# Arabidopsis thaliana At3g61870 (Plant/protein)

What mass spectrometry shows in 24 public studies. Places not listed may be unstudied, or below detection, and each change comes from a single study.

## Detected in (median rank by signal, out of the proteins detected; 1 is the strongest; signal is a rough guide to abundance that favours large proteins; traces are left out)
leaf: #590 of 2600 (5 studies, 270 to 1000)
seedling (Arabidopsis thaliana with Actinacidiphila cocklensis): #970 of 2400 (1 study)
seedling (Arabidopsis thaliana with Actinacidiphila bryophytorum): #1000 of 2400 (1 study)
seedling: #1300 of 3800 (7 studies, 360 to 2700)
leaf epidermis: #1300 of 3700 (1 study)
leaf epidermis (Arabidopsis thaliana with Fusarium graminearum): #1400 of 3600 (1 study)
whole plant: #1600 of 4600 (5 studies, 280 to 2300)

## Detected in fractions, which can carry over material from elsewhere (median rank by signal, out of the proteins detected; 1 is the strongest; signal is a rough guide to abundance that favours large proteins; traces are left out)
leaf, thylakoid membranes: #60 of 2000 (1 study)
shoot, thylakoids: #78 of 2600 (1 study)
leaf, thylakoid BN-PAGE band 1: #49 of 460 (1 study)
leaf, thylakoid BN-PAGE band 2: #60 of 440 (1 study)
leaf, thylakoid BN-PAGE band 3: #85 of 380 (1 study)

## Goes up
whole seedlings of Arabidopsis thaliana Col-0 grown 3 days in the dark | 8 h white light vs 0 h (etiolated) | 2.8x (n=3)
whole seedlings of Arabidopsis thaliana Col-0 grown 3 days in the dark | 24 h white light vs 0 h (etiolated) | 12x (n=3)
whole seedlings of Arabidopsis thaliana Col-0 grown 3 days in the dark | 48 h white light vs 0 h (etiolated) | 22x (n=3)
whole seedlings of Arabidopsis thaliana Col-0 grown 3 days in the dark | 72 h white light vs 0 h (etiolated) | 45x (n=3)
whole seedlings of Arabidopsis thaliana Col-0 grown 3 days in the dark | 96 h white light vs 0 h (etiolated) | 46x (n=3)

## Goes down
leaves of 28-day-old Arabidopsis thaliana plants | pNHP2 line vs wild type | 1.6x (n=3)
seedlings of Arabidopsis thaliana Col-0 | 150 mM NaCl for 2 days vs untreated, in Col-0 | 2.2x (n=3)
6-day-old Arabidopsis thaliana gun1-102 mutant seedlings | lincomycin vs untreated, in gun1-102 mutant | quantified only in gun1 control (n=3)
shoots of 14-day-old Arabidopsis thaliana seedlings grown on MS Gelzan plates | proUBQ10::sfGFP-MfnG (OMY-producing) vs wild type | 2.4x (n=3)

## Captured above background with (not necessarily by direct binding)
anti-GFP pull-downs from three-week-old Arabidopsis thaliana plants | SWI3D-YFP pull-down vs YFP-only control | 3.2x (n=3)